## XP_001925705.4, serine--tRNA ligase, cytoplasmic, Sus scrofa

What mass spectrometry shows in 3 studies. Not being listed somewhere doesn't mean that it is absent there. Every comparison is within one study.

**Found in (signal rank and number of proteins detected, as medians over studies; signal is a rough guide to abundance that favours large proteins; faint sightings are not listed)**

* muscle satellite cells: rank 600 of 2700 (1 study)
* triceps brachii muscle: rank 400 of 950 (1 study)
* skeletal muscle: rank 540 of 1800 (2 studies, 450 to 640)
* skeletal muscle (upper arm): rank 530 of 1600 (1 study)
* biceps femoris muscle: rank 420 of 910 (1 study)
* skeletal muscle (thigh): rank 590 of 1700 (1 study)
* heart: rank 910 of 1700 (1 study)

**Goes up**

* differentiated vs proliferating, DMD — satellite cells isolated from skeletal muscle of 3-day-old pigs and expanded in culture — 1.6x (n=4)

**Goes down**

* DMD exon 52 deletion vs wild type, 4 months old — skeletal muscle of domestic pigs — 3.2x (n=4)